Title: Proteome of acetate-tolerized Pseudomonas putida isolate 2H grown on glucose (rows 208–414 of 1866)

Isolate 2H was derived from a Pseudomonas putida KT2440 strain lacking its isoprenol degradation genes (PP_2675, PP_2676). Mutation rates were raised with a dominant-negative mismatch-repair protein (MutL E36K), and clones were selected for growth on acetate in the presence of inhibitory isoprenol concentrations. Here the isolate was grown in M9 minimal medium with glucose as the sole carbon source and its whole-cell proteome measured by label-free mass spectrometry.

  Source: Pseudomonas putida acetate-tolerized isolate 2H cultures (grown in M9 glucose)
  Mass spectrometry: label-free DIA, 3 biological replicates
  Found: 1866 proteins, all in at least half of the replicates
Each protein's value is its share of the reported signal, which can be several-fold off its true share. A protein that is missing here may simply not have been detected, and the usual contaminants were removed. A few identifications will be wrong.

208. PP_4448 Helicase HerA central domain-containing protein [Q88EL4]: 0.12%
209. mreB Rod shape-determining protein MreB [Q88PB7]: 0.12%
210. PP_3662 Decarboxylase family protein [Q88GQ6]: 0.12%
211. carA Carbamoyl phosphate synthase small chain [Q88DU5]: 0.12%
212. rpsR Small ribosomal subunit protein bS18 [Q88DE9]: 0.12%
213. ahpC Alkyl hydroperoxide reductase, C subunit [Q88K52]: 0.12%
214. fabB 3-oxoacyl-(Acyl-carrier-protein) synthase I [Q88FC3]: 0.12%
215. cspA-2 Cold shock protein CspA [Q88K29]: 0.12%
216. rapA RNA polymerase-associated protein RapA [Q88NR0]: 0.12%
217. mqo1 Probable malate:quinone oxidoreductase 1 [Q88PU7]: 0.12%
218. sodB Superoxide dismutase [Fe] [Q88PD5]: 0.12%
219. purM Phosphoribosylformylglycinamidine cyclo-ligase [Q88MA9]: 0.12%
220. sdhB Succinate dehydrogenase, iron-sulfur protein [Q88FA8]: 0.12%
221. gpmI 2,3-bisphosphoglycerate-independent phosphoglycerate mutase [Q88CX4]: 0.12%
222. pepA Probable cytosol aminopeptidase [Q88P73]: 0.12%
223. argS Arginine--tRNA ligase [Q88CU1]: 0.11%
224. PP_1780 Mannosyltransferase, putative [Q88LZ6]: 0.11%
225. ftsA Cell division protein ftsA [Q88N72]: 0.11%
226. cynT Carbonic anhydrase [Q88RM9]: 0.11%
227. ribH 6,7-dimethyl-8-ribityllumazine synthase [Q88QH6]: 0.11%
228. PP_1366 Transcriptional regulator MvaT, P16 subunit [Q88N50]: 0.11%
229. frr Ribosome-recycling factor [Q88MH7]: 0.11%
230. tolB Tol-Pal system protein TolB [P0A173]: 0.11%
231. gnuK Gluconokinase [Q88HE4]: 0.11%
232. PP_3691 DNA helicase-related protein [Q88GN0]: 0.11%
233. purF Amidophosphoribosyltransferase [Q88LD5]: 0.11%
234. PP_1157 Acetolactate synthase, catabolic, putative [Q877U6]: 0.11%
235. dnaN Beta sliding clamp [P0A120]: 0.11%
236. PP_3783 Syringomycin biosynthesis enzyme 2 [Q88GE1]: 0.11%
237. ttgB Probable efflux pump membrane transporter TtgB [Q88N31]: 0.11%
238. suhB Extragenic suppressor protein SuhB [Q88PL2]: 0.11%
239. prc Tail-specific protease prc [Q88M55]: 0.11%
240. cyoA Cytochrome o ubiquinol oxidase, subunit II [Q88PN7]: 0.1%
241. fabV Enoyl-[acyl-carrier-protein] reductase [NADH] [Q88E33]: 0.1%
242. asd Aspartate-semialdehyde dehydrogenase [Q88LE4]: 0.1%
243. dacA D-alanyl-D-alanine carboxypeptidase [Q88DM2]: 0.1%
244. braC Branched-chain amino acid ABC transporter, periplasmic amino acid-binding protein [Q88NR4]: 0.1%
245. leuD 3-isopropylmalate dehydratase small subunit [Q88LE7]: 0.1%
246. PP_0680 ATP-dependent protease, putative [Q88Q18]: 0.1%
247. serS Serine--tRNA ligase [Q88FT2]: 0.099%
248. dapB 4-hydroxy-tetrahydrodipicolinate reductase [Q88DU4]: 0.099%
249. trpA Tryptophan synthase alpha chain [Q88RP7]: 0.098%
250. PP_2648 Universal stress protein family [Q88JK1]: 0.097%
251. clpA ATP-dependent Clp protease, ATP-binding subunit ClpA [Q88FS5]: 0.097%
252. PP_0766 DUF1329 domain-containing protein [Q88PT2]: 0.096%
253. vacB Ribonuclease R [Q88DE6]: 0.095%
254. dapD 2,3,4,5-tetrahydropyridine-2,6-dicarboxylate N-succinyltransferase [Q88MP1]: 0.095%
255. PP_1071 Amino acid ABC transporter, periplasmic amino acid-binding protein [Q88NY2]: 0.094%
256. gltX Glutamate--tRNA ligase [Q88LF6]: 0.093%
257. trpE Anthranilate synthase, component I [Q88QS1]: 0.092%
258. ppk Polyphosphate kinase [Q88CG4]: 0.092%
259. PP_0258 LysM domain protein [Q88R76]: 0.092%
260. PP_1238 Lipoprotein, putative [Q88NH1]: 0.092%
261. PP_1770 3-phosphoshikimate 1-carboxyvinyltransferase [Q88M05]: 0.092%
262. topA DNA topoisomerase 1 [Q88KZ9]: 0.091%
263. hom Homoserine dehydrogenase [Q88MU8]: 0.088%
264. PP_0864 Ornithine decarboxylase, putative [Q88PI6]: 0.088%
265. hisA 1-(5-phosphoribosyl)-5-[(5-phosphoribosylamino)methylideneamino] imidazole-4-carboxamide isomerase [Q88R42]: 0.088%
266. icd Isocitrate dehydrogenase [Q88FS2]: 0.088%
267. kguK 2-ketogluconate kinase [Q88HH9]: 0.086%
268. pyrC Dihydroorotase [Q88NW7]: 0.086%
269. PP_0245 S1 RNA binding domain protein [Q88R88]: 0.086%
270. PP_3777 Methyltransferase domain-containing protein [Q88GE7]: 0.085%
271. PP_1325 Lipoprotein, putative [Q88N87]: 0.085%
272. bamA Outer membrane protein assembly factor BamA [Q88MH2]: 0.085%
273. fpvA Outer membrane ferripyoverdine receptor [Q88F81]: 0.084%
274. purD Phosphoribosylamine--glycine ligase [Q88DK2]: 0.084%
275. glnS Glutamine--tRNA ligase [Q88IU5]: 0.084%
276. PP_3443 Glyceraldehyde-3-phosphate dehydrogenase, putative [Q88HB7]: 0.084%
277. rmlB dTDP-glucose 4,6-dehydratase [Q88LZ1]: 0.083%
278. PP_0586 Heavy metal translocating P-type ATPase [Q88QA8]: 0.083%
279. argD Acetylornithine aminotransferase [P59319]: 0.082%
280. purC Phosphoribosylaminoimidazole-succinocarboxamide synthase [Q88NG9]: 0.082%
281. PP_5303 Endoribonuclease [Q88C80]: 0.082%
282. PP_1776 Mannose-6-phosphate isomerase/mannose-1-phosphate guanylyltransferase [Q88M00]: 0.081%
283. secY Protein translocase subunit SecY [Q88QL5]: 0.081%
284. ilvN Acetolactate synthase, small subunit [Q88DY9]: 0.081%
285. PP_2304 Peptidylprolyl isomerase [Q88KI6]: 0.079%
286. rpmF Large ribosomal subunit protein bL32 [Q88LL9]: 0.079%
287. lptE LPS-assembly lipoprotein LptE [Q88DN0]: 0.079%
288. accD Acetyl-coenzyme A carboxylase carboxyl transferase subunit beta [Q88LD9]: 0.079%
289. trx-2 Thioredoxin [Q88CG6]: 0.078%
290. purT Formate-dependent phosphoribosylglycinamide formyltransferase [Q88MW1]: 0.078%
291. metH 5-methyltetrahydrofolate--homocysteine methyltransferase [Q88KB5]: 0.078%
292. tyrS Tyrosine--tRNA ligase [Q88QQ2]: 0.078%
293. dapA 4-hydroxy-tetrahydrodipicolinate synthase [Q88NH2]: 0.077%
294. PP_4037 Glutamate synthase, small subunit, putative [Q88FQ1]: 0.077%
295. PP_1661 Dehydrogenase subunit, putative [Q88MB3]: 0.076%
296. pmbA PmbA protein [Q88PA8]: 0.075%
297. dksA RNA polymerase-binding transcription factor DksA [Q88DX5]: 0.075%
298. mmsA-2 Methylmalonate semialdehyde dehydrogenase [Q88E01]: 0.075%
299. tpx Probable thiol peroxidase [Q88GY0]: 0.075%
300. PP_4684 Aminoglycoside phosphotransferase domain-containing protein [Q88DY4]: 0.075%
301. gcvP1 Glycine dehydrogenase (decarboxylating) 1 [Q88P65]: 0.075%
302. aroF-1 Phospho-2-dehydro-3-deoxyheptonate aldolase [Q88KG6]: 0.074%
303. gdhA Glutamate dehydrogenase [Q88Q23]: 0.074%
304. rdgC Recombination-associated protein RdgC [Q88M72]: 0.074%
305. serB Phosphoserine phosphatase [Q88DB8]: 0.074%
306. PP_1210 DNA-binding stress protein, putative [Q88NJ7]: 0.074%
307. fabG 3-oxoacyl-(Acyl-carrier-protein) reductase [Q88LL6]: 0.074%
308. hisC Histidinol-phosphate aminotransferase [Q88P86]: 0.074%
309. PP_0985 Cold-shock domain family protein [Q88P68]: 0.074%
310. ppa Inorganic pyrophosphatase [Q88QF6]: 0.073%
311. rmlA Glucose-1-phosphate thymidylyltransferase [Q88LZ3]: 0.073%
312. gntP Gluconate transporter [Q88HE3]: 0.073%
313. acsA1 Acetyl-coenzyme A synthetase 1 [Q88EH6]: 0.073%
314. PP_1478 Xenobiotic reductase, putative [Q88MU0]: 0.073%
315. lpxC UDP-3-O-acyl-N-acetylglucosamine deacetylase [Q88N71]: 0.072%
316. hisS Histidine--tRNA ligase [Q88PJ6]: 0.072%
317. grpE Protein GrpE [Q88DU1]: 0.072%
318. nrdB Ribonucleoside-diphosphate reductase subunit beta [Q88NN0]: 0.072%
319. upp Uracil phosphoribosyltransferase [Q88PV2]: 0.072%
320. PP_4486 Basic amino acid ABC transporter, periplasmic basic amino acid-binding protein [Q88EH7]: 0.071%
321. minD Site-determining protein [Q88M42]: 0.071%
322. bamB Outer membrane protein assembly factor BamB [Q88PJ4]: 0.071%
323. hemL Glutamate-1-semialdehyde 2,1-aminomutase [Q88DP0]: 0.071%
324. PP_3578 Phosphoglucomutase, alpha-D-glucose phosphate-specific [Q88GY7]: 0.071%
325. nuoF NADH dehydrogenase I, F subunit [Q88FH3]: 0.071%
326. PP_5395 N(4)-bis(aminopropyl)spermidine synthase C-terminal domain-containing protein [Q88BY9]: 0.071%
327. gatB Aspartyl/glutamyl-tRNA(Asn/Gln) amidotransferase subunit B [Q88PC0]: 0.071%
328. surA Chaperone SurA [Q88QT4]: 0.07%
329. accA Acetyl-coenzyme A carboxylase carboxyl transferase subunit alpha [Q88MG4]: 0.07%
330. recA Protein RecA [Q88ME4]: 0.069%
331. ispB Octylprenyl diphosphate synthase [Q88Q11]: 0.069%
332. pyrB Aspartate carbamoyltransferase catalytic subunit [Q88D30]: 0.068%
333. trpS Tryptophan--tRNA ligase [Q88NA1]: 0.068%
334. cysD Sulfate adenylyltransferase subunit 2 [Q88NA9]: 0.068%
335. PP_4944 Carbamoyltransferase, NodU family [Q88D83]: 0.068%
336. cysK Cysteine synthase [Q88E95]: 0.068%
337. hisZ ATP phosphoribosyltransferase regulatory subunit [Q88DD7]: 0.068%
338. rpmG Large ribosomal subunit protein bL33 [Q88CA0]: 0.068%
339. PP_4178 Dienelactone hydrolase family protein [Q88FC0]: 0.068%
340. ydiJ D-2-hydroxyglutarate dehydrogenase [Q88EH0]: 0.068%
341. lepA Elongation factor 4 [Q88MY7]: 0.067%
342. lon-1 Lon protease [Q88MX5]: 0.067%
343. atpH ATP synthase subunit delta [Q88BX1]: 0.066%
344. accB Acetyl-CoA carboxylase, biotin carboxyl carrier protein [Q88QD5]: 0.066%
345. dnaJ Chaperone protein DnaJ [Q88DU3]: 0.066%
346. glmU Bifunctional protein GlmU [Q88BX6]: 0.066%
347. ispG 4-hydroxy-3-methylbut-2-en-1-yl diphosphate synthase (flavodoxin) [Q88PJ7]: 0.066%
348. yidC Membrane protein insertase YidC [P0A140]: 0.066%
349. yajC Preprotein translocase, YajC subunit [Q88PL6]: 0.065%
350. PP_1246 Conserved domain protein [Q88NG3]: 0.065%
351. PP_3106 Uncharacterized protein [Q88I93]: 0.065%
352. opgG Glucans biosynthesis protein G [Q88D03]: 0.065%
353. PP_0154 Acetyl-CoA hydrolase/transferase family protein [Q88RH5]: 0.065%
354. gatA Glutamyl-tRNA(Gln) amidotransferase subunit A [Q88PB9]: 0.065%
355. hflK HflK protein [Q88DD5]: 0.065%
356. hfq RNA-binding protein Hfq [Q88DD3]: 0.064%
357. PP_0227 Cysteine ABC transporter, periplasmic cysteine-binding protein, putative [Q88RA6]: 0.064%
358. ansB Glutaminase-asparaginase [Q88K39]: 0.064%
359. PP_0693 Chromosome partitioning protein ParA [Q88Q05]: 0.064%
360. nuoB NADH-quinone oxidoreductase subunit B [Q88FH6]: 0.064%
361. fabF 3-oxoacyl-[acyl-carrier-protein] synthase 2 [Q88LL4]: 0.064%
362. folD2 Bifunctional protein FolD 2 [Q88KM5]: 0.064%
363. PP_4034 N-carbamoyl-beta-alanine amidohydrolase, putative [Q88FQ3]: 0.064%
364. glmM Phosphoglucosamine mutase [Q88DV3]: 0.064%
365. cysS Cysteine--tRNA ligase [Q88IU4]: 0.064%
366. fklB-1 Peptidyl-prolyl cis-trans isomerase [Q88Q14]: 0.064%
367. hisG ATP phosphoribosyltransferase [Q88P87]: 0.063%
368. glcB Malate synthase G [Q88QX8]: 0.063%
369. secB Protein-export protein SecB [Q88CX7]: 0.063%
370. PP_0817 Aminotransferase, class I [Q88PN2]: 0.063%
371. coaD Phosphopantetheine adenylyltransferase [Q88CQ7]: 0.063%
372. PP_2131 ABC transporter, ATP-binding protein [Q88L06]: 0.063%
373. trxB Thioredoxin reductase [Q88PR2]: 0.062%
374. hflC Protein HflC [Q88DD6]: 0.062%
375. cyoB Cytochrome o ubiquinol oxidase, subunit I [Q88PN6]: 0.062%
376. pheS Phenylalanine--tRNA ligase alpha subunit [Q88K23]: 0.062%
377. metF Methylenetetrahydrofolate reductase [Q88D51]: 0.062%
378. argC1 N-acetyl-gamma-glutamyl-phosphate reductase 1 [Q88QQ6]: 0.061%
379. PP_2336 Aconitate hydratase, putative [Q88KF4]: 0.061%
380. nusG Transcription termination/antitermination protein NusG [Q88QP6]: 0.06%
381. polA DNA polymerase I [Q88RK6]: 0.06%
382. PP_4203 Electron transfer flavoprotein-ubiquinone oxidoreductase, putative [Q88F95]: 0.059%
383. hscA Chaperone protein HscA homolog [Q88PK4]: 0.059%
384. serC Phosphoserine aminotransferase [Q88M07]: 0.059%
385. ychF Ribosome-binding ATPase YchF [Q88PX9]: 0.059%
386. PP_3785 Uncharacterized protein [Q88GD9]: 0.058%
387. ibpA Heat-shock protein IbpA [Q88LF1]: 0.058%
388. argB Acetylglutamate kinase [P59300]: 0.058%
389. PP_5234 Nitrogen regulatory protein P-II [Q88CE7]: 0.058%
390. PP_3383 Gluconate dehydrogenase, putative [Q88HH5]: 0.058%
391. PP_0287 AsmA domain-containing protein [Q88R47]: 0.058%
392. hpf Ribosome hibernation promoting factor [P0A147]: 0.058%
393. galU UTP--glucose-1-phosphate uridylyltransferase [Q88GA4]: 0.057%
394. mcpQ Methyl-accepting chemotaxis protein McpQ [Q88D09]: 0.056%
395. fbp Fructose-1,6-bisphosphatase class 1 [Q88CY9]: 0.056%
396. tgt Queuine tRNA-ribosyltransferase [Q88PL7]: 0.056%
397. rpsO Small ribosomal subunit protein uS15 [Q88DV9]: 0.056%
398. fleQ Transcriptional regulator FleQ [Q88ET0]: 0.056%
399. rmlC dTDP-4-dehydrorhamnose 3,5-epimerase [Q88LZ4]: 0.056%
400. PP_0570 Extracellular protein, putative [Q88QC4]: 0.055%
401. murE UDP-N-acetylmuramoyl-L-alanyl-D-glutamate--2,6-diaminopimelate ligase [Q88N81]: 0.055%
402. glyQ Glycine--tRNA ligase alpha subunit [Q88RR8]: 0.055%
403. acnA Aconitate hydratase [Q88L24]: 0.055%
404. PP_1014 Aldose-ketose isomerase [Q88P39]: 0.054%
405. PP_3089 Type VI secretion system effector, Hcp1 family [Q88IB0]: 0.054%
406. der GTPase Der [Q88PJ3]: 0.054%
407. PP_5278 Aldehyde dehydrogenase family protein [Q88CA3]: 0.053%
408. PP_3104 Uncharacterized protein [Q88I95]: 0.053%
409. relA GTP pyrophosphokinase [Q88MB8]: 0.053%
410. aroB 3-dehydroquinate synthase [Q88CV2]: 0.053%
411. PP_3786 Aminotransferase [Q88GD8]: 0.052%
412. PP_0753 Lipoprotein, putative [Q88PU5]: 0.052%
413. cobW Cobalamin biosynthesis protein CobW [Q88H57]: 0.051%
414. speA Biosynthetic arginine decarboxylase [Q88QC7]: 0.051%